# nuoCD (NADH-quinone oxidoreductase subunit C/D) in Haloferax volcanii

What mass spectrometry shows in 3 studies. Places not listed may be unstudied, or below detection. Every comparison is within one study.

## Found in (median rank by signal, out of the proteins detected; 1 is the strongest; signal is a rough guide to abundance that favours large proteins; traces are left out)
• cultured cells | no. 96 of 2100 (2 studies, 82 to 110)

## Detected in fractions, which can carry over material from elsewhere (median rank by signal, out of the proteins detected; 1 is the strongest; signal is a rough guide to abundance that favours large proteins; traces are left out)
• cultured cells, membranes | no. 38 of 2200 (1 study)
• cultured cells, soluble fraction | no. 300 of 2200 (1 study)